**GDAP1 – Ganglioside-induced differentiation-associated protein 1, Bos taurus**

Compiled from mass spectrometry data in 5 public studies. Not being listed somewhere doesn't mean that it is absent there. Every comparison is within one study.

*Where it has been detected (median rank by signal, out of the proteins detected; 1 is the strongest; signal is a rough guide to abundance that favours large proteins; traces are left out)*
  anterior pituitary — no. 1100 of 3800 (1 study)
  cerebral cortex — no. 700 of 1200 (1 study)
  8-12 cell embryo — no. 890 of 1600 (1 study)
  arcuate nucleus — no. 1500 of 4300 (1 study)
  4-6 cell embryo — no. 1000 of 1600 (1 study)
  embryo — no. 1100 of 1700 (1 study)